# Xenopus tropicalis Phosphatidylinositol transfer protein, beta (pitpnb)

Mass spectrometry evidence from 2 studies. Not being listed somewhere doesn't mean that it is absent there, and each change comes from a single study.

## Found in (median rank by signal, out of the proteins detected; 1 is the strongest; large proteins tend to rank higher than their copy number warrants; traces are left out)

- embryo	no. 560 of 1900 (1 study)
- toe tip	no. 1000 of 2300 (1 study)
- back skin	no. 1400 of 2100 (1 study)